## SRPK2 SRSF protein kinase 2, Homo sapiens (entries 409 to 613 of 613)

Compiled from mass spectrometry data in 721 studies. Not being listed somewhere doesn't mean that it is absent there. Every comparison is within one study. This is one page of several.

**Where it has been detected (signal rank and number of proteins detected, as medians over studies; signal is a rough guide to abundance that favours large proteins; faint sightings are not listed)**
* SIG-M5 cells  rank 3900 of 5800 (1 study)
* MM6 cells  rank 3900 of 5900 (1 study)
* H460 cells  rank 4100 of 6500 (1 study)
* SET-2 cells  rank 3900 of 5900 (1 study)
* KG-1 cells  rank 4000 of 6000 (1 study)
* Mono-Mac-6 cells  rank 4000 of 6000 (1 study)
* JHOC-5 cells  rank 4300 of 6900 (2 studies, 3300 to 5200)
* pericytes (Homo sapiens with Severe acute respiratory syndrome coronavirus 2)  rank 4100 of 6500 (1 study)
* Hep3B2.1-7 cells  rank 4200 of 6600 (1 study)
* SNU-C5 cells (Homo sapiens with Escherichia coli)  rank 4900 of 9100 (1 study)
* SNU-423 cells  rank 4200 of 6600 (1 study)
* synovial membrane  rank 4300 of 7000 (1 study)
* N/TERT-1 keratinocytes  rank 4300 of 6900 (1 study)
* intestinal organoid monolayers (Homo sapiens with microbial community)  rank 4100 of 6300 (1 study)
* SNU-C5 cells  rank 4700 of 8000 (1 study)
* DKFZ-BT66 cells  rank 3900 of 5700 (1 study)
* PEO1 cells  rank 4200 of 6300 (1 study)
* proximal tubular epithelial cells  rank 4200 of 6400 (1 study)
* EOL-1 cells  rank 4000 of 5900 (1 study)
* OV231 cells  rank 4500 of 7200 (1 study)
* bone marrow plasma cells  rank 4100 of 5900 (1 study)
* intestinal organoid monolayers  rank 4200 of 6300 (1 study)
* iPSC-derived endothelial cells  rank 4400 of 6700 (1 study)
* liver metastasis  rank 4500 of 7000 (1 study)
* OECM-1 cells  rank 4400 of 6700 (1 study)
* LS1034 cells  rank 4800 of 7900 (1 study)
* THP-1 macrophages (Homo sapiens with Vaccinia virus)  rank 4600 of 7200 (1 study)
* NCI-H1568 cells  rank 4600 of 7200 (1 study)
* OVCAR-8 cells  rank 4500 of 6600 (1 study)
* SKOV3-IP1 cells  rank 4400 of 6300 (1 study)
* Ramos cells  rank 4600 of 6700 (2 studies, 4500 to 4700)
* head and neck squamous cell carcinoma tumor  rank 5400 of 9200 (1 study)
* SW1463 cells  rank 5300 of 8600 (1 study)
* GP2d cells  rank 4700 of 6700 (1 study)
* OV81.2 cells  rank 5000 of 7200 (1 study)
* colorectal tumor  rank 6100 of 10000 (1 study)

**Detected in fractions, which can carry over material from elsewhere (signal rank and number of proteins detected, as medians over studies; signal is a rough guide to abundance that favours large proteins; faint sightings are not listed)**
* U2OS cells, microtubule-enriched residue  rank 660 of 2800 (1 study)
* fibroblasts, organelles (Homo sapiens with Murine respirovirus)  rank 1200 of 6700 (1 study)
* HEK293T cells, microsomes  rank 1200 of 6400 (1 study)
* ASC52telo cells, extracellular vesicles  rank 970 of 3700 (1 study)
* fibroblasts, organelles  rank 1300 of 6700 (1 study)
* Jurkat cells, extracellular vesicles  rank 1000 of 3600 (1 study)
* HEK293 cells, chromatin  rank 1200 of 4500 (1 study)
* Huh7 cells, cytoplasm  rank 1400 of 5700 (1 study)
* glioblastoma cells, mitochondria-associated membranes  rank 2000 of 7500 (1 study)
* cerebral cortex, microvessels  rank 1800 of 6100 (1 study)

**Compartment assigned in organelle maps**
* nucleus  U2OS cells, NCI-H1568 cells, NCI-H1975 cells, NCI-H2009 cells, NCI-H727 cells, CFBE41o- cells
* high-density nucleosol, including ribosome  HCC827 cells, MCF7 cells, NCI-H322 cells, U251 cells

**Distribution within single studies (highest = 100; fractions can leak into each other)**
* HCC1187 cells 100, SK-BR-3 cells 99, MCF7 cells 84, HCC1569 cells 78, down to HCC1937 cells 53
* HCC1599 cells 100, HCC2157 cells 84, BT-549 cells 70, MDA-MB-468 cells 66, down to MDA-MB-453 cells 45
* RS4;11 cells 100, NB4 cells 72, UT-7 cells 67, OCI-AML3 cells 67, down to HL-60 cells 23
* TT cells 100, COR-L24 cells 87, SU.86.86 cells 58, KYSE-270 cells 42
* Jurkat cells 100, CAL-33 cells 62, SK-N-AS cells 51, HEK293T cells 48
* PLC/PRF/5 cells 100, PH5CH hepatocytes 69, Huh7 cells 68, HuH-1 cells 63, down to SNU-387 cells 33
* MCF7 cells 100, SK-MEL-2 cells 86, Jurkat cells 85, NCI-H1975 cells 65, down to LPS141 cells 32
* SW1990 cells 100, HPAC cells 95, MIA PaCa-2 cells 92, PANC-1 cells 89, down to AsPC-1 cells 35
* PLC/PRF/5 cells 100, PH5CH cells 69, Huh7 cells 68, HuH-1 cells 64, down to SNU-387 cells 32
* SH-SY5Y cells 100, NLF cells 50
* MOLM-16 cells 100, K562 cells 74, NOMO-1 cells 24
* fractions of HEK293T cells: microsomes 100, SEC61b-positive ER membrane vesicles 62, whole 42

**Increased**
* 22Rv1 prostate cancer cells vs benign RWPE-1 cells, both in MEM — human 22Rv1 prostate cancer cells vs human RWPE-1 benign prostate epithelial cells — 1.5× (n=3)
* adrenocortical tumour vs normal adrenal tissue — adrenal gland tissue from children — 1.7× (n=32)
* BT-549 triple-negative breast cancer cells vs non-tumorigenic MCF-10A cells — human BT-549 breast cancer cells vs human MCF-10A breast epithelial cells — 4.2× (n=9)
* SARS-CoV-2 infection (24 h) vs mock — human Calu-3 cells — 1.4× (n=3)
* cortical organoids (IDMA medium) vs undifferentiated iPSCs — 10-week cortical organoids differentiated from human induced pluripotent stem cells vs human induced pluripotent stem cells (UCLiOO017-A-1 line) — 3× (n=3)
* cortical organoids (BrainPhys medium) vs undifferentiated iPSCs — 10-week cortical organoids differentiated from human induced pluripotent stem cells vs human induced pluripotent stem cells (UCLiOO017-A-1 line) — 1.7× (n=3)
* invasive carcinoma vs FOXJ1-negative epithelium — laser-microdissected epithelial cells from human fallopian tube lesions and high-grade serous carcinoma — 1.5× (n=6)
* E326K GCase overexpression vs empty vector — human Flp-In T-REx HEK293 cells inducibly expressing V5-FLAG-tagged GCase or empty vector — 1.3× (n=2)
* miR-940 overexpression vs control pre-miR transfection — human HT-1080 fibrosarcoma cells — 1.9× (n=4)
* MERS-CoV infection (24 h) vs mock — human Huh7 hepatoma cells — 1.3× (n=3)
* Ngn2-induced neurons (18 days) vs hiPSCs — human hiPSC-derived Ngn2-induced neurons vs human hiPSCs — 1.9× (n=2)
* day 12 vs day 0 of neuronal differentiation — H9 human embryonic stem cells differentiating into induced neurons by NGN2 induction — 1.4× (n=2)
* JC polyomavirus infection (day 21) vs mock infection — small extracellular vesicles from the supernatant of human iPSC-derived astrocytes — 1.8× (n=4)
* JC polyomavirus infection (day 28) vs mock infection — small extracellular vesicles from the supernatant of human iPSC-derived astrocytes — 1.9× (n=4)
* passage 0 vs day 17 of differentiation — human induced pluripotent stem cells differentiated into keratinocytes in culture — 1.6× (n=5)
* day 7 of neuronal differentiation vs undifferentiated iPSCs — human KOLF2.1J iPSCs differentiated into neurons in culture — 1.6× (n=5)
* differentiation day 3 (72 h) vs proliferating myoblasts (day -1) — immortalized human KM155C25 skeletal muscle satellite cells — 1.3× (n=3)
* differentiation day 4 (96 h) vs proliferating myoblasts (day -1) — immortalized human KM155C25 skeletal muscle satellite cells — 1.5× (n=3)
* hepatocellular carcinoma tumor vs adjacent non-tumor tissue — liver tissue from patients with hepatocellular carcinoma — 2.6× (n=124)
* day 15 of differentiation vs day 0, wild type — human LUHMES cells differentiated towards neurons in culture — 2.4× (n=3)
* long-term estrogen-deprived (LTED) vs parental, both serum-starved and unstimulated — human MCF7 breast cancer cells — 2× (n=3)
* long-term estrogen-deprived (LTED) cells in their own estrogen-free medium vs parental cells in normal medium — human MCF7 breast cancer cells — 1.8× (n=3)
* long-term estrogen deprivation vs parental regular medium — human MCF7 breast cancer cells — 1.6× (n=3)
* 40 nM bis-HTE-dd-cGAMP for 18 h vs untreated — human THP-1 monocytic cells — 2.3× (n=4)

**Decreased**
* doxycycline-induced EWSR1-FLI1 knockdown vs untreated — human CHLA-10 Ewing sarcoma cells with doxycycline-inducible EWSR1-FLI1 shRNA — 1.6× (n=3)
* embryoid body differentiation vs undifferentiated stem cells — embryoid bodies differentiated from human HS980 embryonic stem cells vs human HS980 embryonic stem cells — 1.5× (n=3)
* doxycycline-induced EWSR1-FLI1 knockdown vs untreated — human EW-7 Ewing sarcoma cells with doxycycline-inducible EWSR1-FLI1 shRNA — 1.5× (n=3)
* cysteine-free medium vs complete medium (24 h) — human HEK293T cells — 2.3× (n=4)
* MG132 vs DMSO in cysteine-free medium — human HEK293T cells — 2.1× (n=4)
* MLN4924 vs DMSO in cysteine-free medium — human HEK293T cells — 2.9× (n=4)
* 25 µM mitragynine (24 h) vs DMSO vehicle — human HT-29 colorectal adenocarcinoma cells — 1.6× (n=5)
* day 8 vs day 0 of neuronal differentiation — H9 human embryonic stem cells differentiating into induced neurons by NGN2 induction — 1.5× (n=2)
* day 60 vs day 5 of maturation, wild type — human iPSC-derived cardiomyocytes — 2.4× (n=3)
* day 60 vs day 5 of maturation, cTnC D65A mutant — human iPSC-derived cardiomyocytes — 3.5× (n=3)
* day 7 of differentiation vs day 0 iPSCs — human Ff-I01 iPSCs differentiated into hepatocyte-like cells in 2D culture — 1.6× (n=3)
* day 13 of differentiation vs day 0 iPSCs — human Ff-I01 iPSCs differentiated into hepatocyte-like cells in 2D culture — 1.5× (n=3)
* day 17 of differentiation vs day 0 iPSCs — human Ff-I01 iPSCs differentiated into hepatocyte-like cells in 2D culture — 2.1× (n=2)
* day 21 of differentiation vs day 0 iPSCs — human Ff-I01 iPSCs differentiated into hepatocyte-like cells in 2D culture — 1.9× (n=3)
* chronic BRAF-inhibitor resistant vs parental, both DMSO-treated — human K029A melanoma cells — 1.3× (n=3)
* imatinib-resistant ImR vs parental K562, both drug-free — human K562 chronic myeloid leukemia cells and their imatinib-resistant derivative ImR — 1.6× (n=4)
* CAF-induced MDSC vs immature dendritic cells — monocyte-derived myeloid cells from healthy human blood donors — 2.1× (n=3)
* ONECUT2 induction with doxycycline vs uninduced — human NCI-H510 small cell lung cancer cells with doxycycline-inducible ONECUT2 — 1.8× (n=4)
* doxycycline-induced CDS2 knockout vs DMSO vehicle — human OMM2.5 uveal melanoma cells expressing Cas9 with a doxycycline-inducible CDS2 sgRNA — 1.3× (n=3)
* day 59 duct-like organoids vs day 13 pancreatic progenitors — pancreatic cells differentiated in vitro from human embryonic stem cell line HUES8 — 1.4× (n=3)
* 5 uM brequinar (24 h) vs DMSO — human PaTu-8988T pancreatic cancer cells — 1.5× (n=3)
* CTCF degradation by IAA (48 h) vs untreated — human SEM B-cell acute lymphoblastic leukemia cells carrying an auxin-inducible degron on CTCF — 1.3× (n=3)
* SW620 vs SW480 cells — human SW620 colorectal adenocarcinoma cells vs human SW480 colorectal adenocarcinoma cells — 1.4× (n=3)

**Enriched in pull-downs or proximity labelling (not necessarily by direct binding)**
* p62 pull-down vs IgG control, untreated cells — anti-p62 immunoprecipitates from human A549 cells vs IgG control immunoprecipitates from human A549 cells — 3.8× (n=4)
* anti-SND1 pull-down vs IgG, uninfected cells — co-immunoprecipitations from human A549-ACE2 cells — 3.1× (n=2)
* StcE E447D pull-down vs unenriched lysate — StcE E447D mucin pull-downs from human Capan-2 pancreatic cancer cell lysate vs human Capan-2 pancreatic cancer cell lysate — 12× (n=3)
* RAF1 catalytic domain-TurboID vs GFP-TurboID, both amino acid starved for 30 min — streptavidin pull-downs of biotinylated proteins from human cells with doxycycline-inducible TurboID fusions — 2.1× (n=3)
* ADAR1 p110 wild-type bait vs GFP control bait, no interferon — tagged-bait pull-downs from human Flp-In T-REx 293 cells — quantified only in p110 WT untreated (n=3)
* ADAR1 p150 wild-type bait vs GFP control bait, no interferon — tagged-bait pull-downs from human Flp-In T-REx 293 cells — quantified only in p150 WT untreated (n=2)
* ADAR1 p110 wild-type bait vs GFP control bait, interferon treated — tagged-bait pull-downs from human Flp-In T-REx 293 cells — quantified only in p110 WT IFN (n=3)
* ADAR1 p150 wild-type bait vs GFP control bait, interferon treated — tagged-bait pull-downs from human Flp-In T-REx 293 cells — quantified only in p150 WT IFN (n=3)
* BirA-ADAR1 p110 vs BirA-GFP, both poly(I:C) treated — BioID proximity-labeling pull-downs from human Flp-In T-REx 293 cells — quantified only in p110 poly(I:C) (n=3)
* BirA-ADAR1 p150 vs BirA-GFP, untreated — BioID proximity-labeling pull-downs from human Flp-In T-REx 293 cells — quantified only in p150 untreated (n=3)
* BirA-ADAR1 p150 vs BirA-GFP, both interferon alpha 2a treated — BioID proximity-labeling pull-downs from human Flp-In T-REx 293 cells — quantified only in p150 IFN (n=3)
* BirA-ADAR1 p150 vs BirA-GFP, both poly(I:C) treated — BioID proximity-labeling pull-downs from human Flp-In T-REx 293 cells — quantified only in p150 poly(I:C) (n=3)
* ARID1A antibody pull-down vs IgG control — anti-ARID1A co-immunoprecipitations from human HBLAK urothelial cells — quantified only in ARID1A IP (n=3)
* anti-IGF2BP3 pull-down vs control IgG, DMSO vehicle — anti-IGF2BP3 or control IgG immunoprecipitates from human HCT116 cells — quantified only in IGF2BP3 DMSO (n=3)
* anti-IGF2BP3 pull-down vs control IgG, tunicamycin — anti-IGF2BP3 or control IgG immunoprecipitates from human HCT116 cells — quantified only in IGF2BP3 tunicamycin (n=3)
* anti-IGF2BP3 pull-down with RNase wash vs control IgG, DMSO vehicle — anti-IGF2BP3 or control IgG immunoprecipitates from human HCT116 cells — quantified only in IGF2BP3 DMSO RNase (n=3)
* ZCCHC4-GFP pull-down vs GFP alone — anti-GFP pull-downs from human HEK293 cells expressing ZCCHC4-GFP vs anti-GFP pull-downs from human HEK293 cells expressing GFP — quantified only in ZCCHC4-GFP (n=6)
* wild-type FUBI-eS30-StHA pull-down vs HASt-GFP pull-down — StrepTactin pull-downs from human HEK293 Flp-In T-REx cells — quantified only in FUBI-eS30 WT (n=3)
* G73,74A FUBI-eS30-StHA pull-down vs HASt-GFP pull-down — StrepTactin pull-downs from human HEK293 Flp-In T-REx cells — quantified only in G73,74A mutant (n=3)
* G74V FUBI-eS30-StHA pull-down vs HASt-GFP pull-down — StrepTactin pull-downs from human HEK293 Flp-In T-REx cells — quantified only in G74V mutant (n=3)
* SH-SZT2 pull-down (starved) vs SH-GFP pull-down — anti-Strep pull-downs from human HEK293 Flp-In T-REx cells inducibly expressing SH-tagged bait — quantified only in SZT2 starved (n=6)
* TurboID-UPF3B wild type vs TurboID control — proximity-labelled proteins in human Flp-In T-REx 293 UPF3B knockout cells — quantified only in UPF3B wild type (n=3)
* full-length RNPS1-TurboID vs NLS-TurboID control — streptavidin pull-downs of biotinylated proteins from human HEK293 Flp-In T-REx cells expressing FLAG-TurboID constructs — quantified only in RNPS1 full-length (n=4)
* RNPS1 C-terminal deletion-TurboID vs NLS-TurboID control — streptavidin pull-downs of biotinylated proteins from human HEK293 Flp-In T-REx cells expressing FLAG-TurboID constructs — quantified only in RNPS1 DelC (n=4)
* EHMT2-BirA*Flag pull-down vs BirA*Flag alone — streptavidin pull-downs from human HEK293 cells — 4× (n=3)
* AMP-Rlig1 pull-down vs bead control, unstressed cells — pull-downs with recombinant AMP-Rlig1 from lysates of human HEK293 Rlig1-knockout cells vs pull-downs with beads alone from lysates of human HEK293 Rlig1-knockout cells — 6.6× (n=3)
* K57A-Rlig1 pull-down vs bead control, unstressed cells — pull-downs with recombinant K57A-Rlig1 from lysates of human HEK293 Rlig1-knockout cells vs pull-downs with beads alone from lysates of human HEK293 Rlig1-knockout cells — 4.1× (n=3)
* AMP-Rlig1 pull-down vs bead control, menadione-treated cells — pull-downs with recombinant AMP-Rlig1 from lysates of human HEK293 Rlig1-knockout cells vs pull-downs with beads alone from lysates of human HEK293 Rlig1-knockout cells — 7.5× (n=3)
* K57A-Rlig1 pull-down vs bead control, menadione-treated cells — pull-downs with recombinant K57A-Rlig1 from lysates of human HEK293 Rlig1-knockout cells vs pull-downs with beads alone from lysates of human HEK293 Rlig1-knockout cells — 5.1× (n=3)
* Flag-GNL3 pull-down vs Flag vector control pull-down — anti-Flag pull-downs from human HEK293 cells stably expressing Flag vector or Flag-GNL3 — quantified only in Flag-GNL3 (n=3)
* GFP-PP1-NIPP1 pull-down vs GFP alone — anti-GFP pull-downs from human HEK293T cells — quantified only in GFP-PP1-NIPP1 (n=3)
* Flag-YTHDC1 pull-down vs empty vector pull-down — anti-FLAG pull-downs from human HEK293T cells — 4.3× (n=3)
* anti-DCAF1 pull-down vs IgG pull-down, VPR08 (150)-treated cells — immunoprecipitates from human JJN3 myeloma cells — 4.5× (n=3)
* anti-DCAF1 pull-down vs IgG pull-down, VPR08 (300)-treated cells — immunoprecipitates from human JJN3 myeloma cells — 4.6× (n=3)
* TMEM9B-AS1 RNA pull-down vs negative control RNA pull-down — RNA pull-downs from differentiated primary human skeletal muscle myotubes — quantified only in TMEM9B-AS1 RNA (n=3)

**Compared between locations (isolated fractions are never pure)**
* membrane/organelle fraction vs cytosol, resting cells — Homo sapiens CD4+ T cells — 2.6× lower (n=3)
* nucleus vs cytoplasm in mock-infected cells — Homo sapiens cultured cells — 5× higher (n=4)
* non-vesicular fraction vs small EVs — conditioned medium of human DiFi colorectal cancer cells grown in a 3D hollow-fiber bioreactor — quantified only in Non-vesicular (n=4)
* fibroblasts vs iPSCs — Homo sapiens — 1.3× lower (n=3)
* microsomes vs cell lysate — human HEK293T cells expressing cleavable epitope-tagged REEP5 — 1.5× higher (n=3)
* microsomes vs cell lysate — human HEK293T cells expressing cleavable epitope-tagged SEC61b — 2.3× higher (n=3)
* hepatic stellate cells vs hepatocytes — Homo sapiens — quantified only in Stellate cells (n=3)
* 30,000 g pellet vs 10,000 g pellet — extracellular vesicles from conditioned medium of human Jurkat cells — 2.4× lower (n=3)
* KURAMOCHI vs CAOV3 cells — Homo sapiens — 2.6× higher (n=6)
* MCF-7 vs HEK293 cells — Homo sapiens — 1.6× lower (n=3)
* islets vs exocrine tissue, non-pregnant — Homo sapiens — 1.9× higher (n=6)

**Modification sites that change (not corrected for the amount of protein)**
* S10 phosphorylation (P78362): MRTX1257 (24 h) vs DMSO — human NCI-H358 lung cancer cells — 1.6× higher (n=4)
* S10 phosphorylation (P78362): M2a (M-CSF, then IL-4 and IL-13) vs M1 (GM-CSF, then LPS and IFN-γ) — primary human monocyte-derived macrophages differentiated in vitro from blood CD14+ monocytes — 3.6× higher (n=4)
* S10 phosphorylation (P78362): 10 µM ALGERNON (72 h) vs untreated — human U251 glioblastoma cells — 1.8× lower (n=4)
* S494 phosphorylation (P78362): hypoxia and glucose deprivation vs normoxia and glucose-replete — human 5637 bladder cancer cells — 2.4× lower (n=3)
* S494 phosphorylation (P78362): SARS-CoV-2 infection (24 h) vs mock — human A549-ACE2 cells — 1.6× higher (n=3)
* S494 phosphorylation (P78362): RICTOR shRNA vs scrambled shRNA, both not irradiated — human ACHN kidney cancer cells with RICTOR shRNA vs human ACHN kidney cancer cells with scrambled shRNA — 1.5× lower (n=4)
* S494 phosphorylation (P78362): VEGFA (15 min) vs untreated — human coronary artery endothelial cells in culture — 3.3× higher (n=4)
* S494 phosphorylation (P78362): 10% serum (10 min) vs untreated — human DLD-1 cells — 1.5× higher (n=4)
* S494 phosphorylation (P78362): orthochromatic stage vs polychromatophilic stage — FACS-sorted erythroid cells from in vitro differentiation of human CD34+ hematopoietic stem and progenitor cells — 2.3× lower (n=4)
* S494 phosphorylation (P78362): 10% serum (10 min) vs untreated — human HaCaT cells — 18× higher (n=4)
* S494 phosphorylation (P78362): monkeypox virus infection (12 h) vs mock — human foreskin fibroblast HFF-1 cells — 2× higher (n=5)
* S494 phosphorylation (P78362): monkeypox virus infection (24 h) vs mock — human foreskin fibroblast HFF-1 cells — 2.9× higher (n=5)
* S494 phosphorylation (P78362): activation for 6 h vs unstimulated — human Jurkat T cells — 1.7× higher (n=3)
* S494 phosphorylation (P78362): overnight delay vs direct processing, both snap-frozen — mononuclear cells from acute myeloid leukemia patient blood, snap-frozen — 2.4× higher (n=2)
* S494 phosphorylation (P78362): vvDD-IL2 vaccinia virus infection vs mock — human PANC-1 pancreatic carcinoma cells — 1.6× higher (n=4)
* S494 phosphorylation (P78362): copanlisib plus subasumstat (24 h) vs vehicle control (24 h) — human pancreatic ductal adenocarcinoma cells — 1.6× lower (n=3)
* S494 phosphorylation (P78362): DYRK1A(WT)-SFB overexpression vs parental — human RPE-1 retinal pigment epithelial cells — 1.7× higher (n=4)
* S494 phosphorylation (P78362): kinase-dead DYRK1A(K188R)-SFB vs wild-type DYRK1A-SFB overexpression — human RPE-1 retinal pigment epithelial cells — 1.5× lower (n=4)
* S494 phosphorylation (P78362): SCF (8 min) vs untreated — human skin-derived mast cells cultured from skin — 24× higher (n=3)
* S494 phosphorylation (P78362): SCF (30 min) vs untreated — human skin-derived mast cells cultured from skin — 27× higher (n=3)
* S494 phosphorylation (P78362): SCF (8 min) vs untreated — human skin-derived mast cells cultured from foreskin tissue — 24× higher (n=3)
* S494 phosphorylation (P78362): SCF (30 min) vs untreated — human skin-derived mast cells cultured from foreskin tissue — 27× higher (n=3)
* S494 phosphorylation (P78362): LB-100 (4 µM, 12 h) vs untreated — human SW-480 colorectal adenocarcinoma cells — 1.9× higher (n=4)
* S494 phosphorylation (P78362): hypoxia and glucose deprivation vs normoxia and glucose-replete — human T24 bladder cancer cells — 2.8× lower (n=3)
* S494 and/or S497 phosphorylation (P78362): CT45 siRNA vs control siRNA, untreated — human 59M ovarian cancer cells — 2.4× higher (n=4)
* S494 and/or S497 phosphorylation (P78362): CT45 siRNA vs control siRNA, carboplatin — human 59M ovarian cancer cells — 1.7× higher (n=4)
* S496 phosphorylation (P78362): Salmonella infection for 2 h vs 30 min — human HCT116 cells — 1.8× lower (n=3)
* S496 phosphorylation (P78362): doxycycline-induced KRAS G12D vs vehicle — human iPSC-derived alveolar epithelial type 2 cells carrying doxycycline-inducible KRAS G12D — 1.4× higher (n=4)
* S496 phosphorylation (P78362): copanlisib (24 h) vs vehicle control (24 h) — human pancreatic ductal adenocarcinoma cells — 1.7× lower (n=3)
* S496 phosphorylation (P78362): copanlisib plus subasumstat (24 h) vs vehicle control (24 h) — human pancreatic ductal adenocarcinoma cells — 1.8× lower (n=3)
* S497 phosphorylation (P78362): SARS-CoV-2 infection (24 h) vs mock — human A549-ACE2 cells — 1.7× higher (n=3)
* S497 phosphorylation (P78362): RICTOR shRNA vs scrambled shRNA, both not irradiated — human ACHN kidney cancer cells with RICTOR shRNA vs human ACHN kidney cancer cells with scrambled shRNA — 1.5× lower (n=4)
* S497 phosphorylation (P78362): 30 min anti-IgM stimulation vs unstimulated, both with DMSO solvent — human BL-2 Burkitt lymphoma cells — 1.3× lower (n=2)
* S497 phosphorylation (P78362): 10% serum (10 min) vs untreated — human HaCaT cells — 23× higher (n=4)
* S497 phosphorylation (P78362): monkeypox virus infection (24 h) vs mock — human foreskin fibroblast HFF-1 cells — 3.1× higher (n=5)
* S497 phosphorylation (P78362): copanlisib plus subasumstat (24 h) vs vehicle control (24 h) — human pancreatic ductal adenocarcinoma cells — 1.6× lower (n=3)
* S497 phosphorylation (P78362): USP7 inhibitor (4 h) vs untreated — human retinal pigment epithelial cells — 1.5× lower (n=2)
* S497 phosphorylation (P78362): DYRK1A(WT)-SFB overexpression vs parental — human RPE-1 retinal pigment epithelial cells — 1.7× higher (n=4)
* S497 phosphorylation (P78362): kinase-dead DYRK1A(K188R)-SFB vs wild-type DYRK1A-SFB overexpression — human RPE-1 retinal pigment epithelial cells — 1.6× lower (n=4)
* S497 phosphorylation (P78362): SCF (8 min) vs untreated — human skin-derived mast cells cultured from skin — 6× higher (n=3)
* S497 phosphorylation (P78362): SCF (30 min) vs untreated — human skin-derived mast cells cultured from skin — 10× higher (n=3)
* S497 phosphorylation (P78362): SCF (8 min) vs untreated — human skin-derived mast cells cultured from foreskin tissue — 6× higher (n=3)
* S497 phosphorylation (P78362): SCF (30 min) vs untreated — human skin-derived mast cells cultured from foreskin tissue — 10× higher (n=3)
* S497 phosphorylation (P78362): hypoxia and glucose deprivation vs normoxia and glucose-replete — human T24 bladder cancer cells — 2.1× lower (n=3)
* S8 phosphorylation (P78362): kinase-dead DYRK1A(K188R)-SFB vs wild-type DYRK1A-SFB overexpression — human RPE-1 retinal pigment epithelial cells — 1.3× lower (n=4)
* T492 phosphorylation (P78362): cisplatin for 24 h vs untreated, V5 control cells — human OVCAR5 ovarian cancer cells — 3.9× higher (n=4)
* T492 phosphorylation (P78362): DYRK1A(WT)-SFB overexpression vs parental — human RPE-1 retinal pigment epithelial cells — 1.4× higher (n=4)
* T492 phosphorylation (P78362): kinase-dead DYRK1A(K188R)-SFB vs wild-type DYRK1A-SFB overexpression — human RPE-1 retinal pigment epithelial cells — 1.4× lower (n=4)
* T498 phosphorylation (P78362): monkeypox virus infection (24 h) vs mock — human foreskin fibroblast HFF-1 cells — 3.2× higher (n=5)
* T498 phosphorylation (P78362): 10% serum (10 min) vs untreated — human MIA PaCa-2 cells — 210× lower (n=4)
* T498 phosphorylation (P78362): DYRK1A(WT)-SFB overexpression vs parental — human RPE-1 retinal pigment epithelial cells — 1.3× higher (n=4)
* T498 phosphorylation (P78362): kinase-dead DYRK1A(K188R)-SFB vs wild-type DYRK1A-SFB overexpression — human RPE-1 retinal pigment epithelial cells — 1.3× lower (n=4)